gas, carboxylesterase, Drosophila melanogaster

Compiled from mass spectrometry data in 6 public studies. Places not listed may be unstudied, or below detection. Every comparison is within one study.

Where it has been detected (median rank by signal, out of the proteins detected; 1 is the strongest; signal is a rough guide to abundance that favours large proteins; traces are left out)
midgut: #970 of 1900 (2 studies, 970 to 980)
testis: #2600 of 5700 (1 study)

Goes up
Lsp2 knockdown vs control [Drosophila melanogaster prepupae]: 5.7x (n=6)
Fl(2)d knockdown vs lacZ control knockdown [Drosophila S2R+ cells]: 2x (n=4)

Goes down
POLγ exonuclease-deficient mtDNA mutator vs tamas wild-type control [fat body of third instar Drosophila melanogaster larvae]: 2.4x (n=4)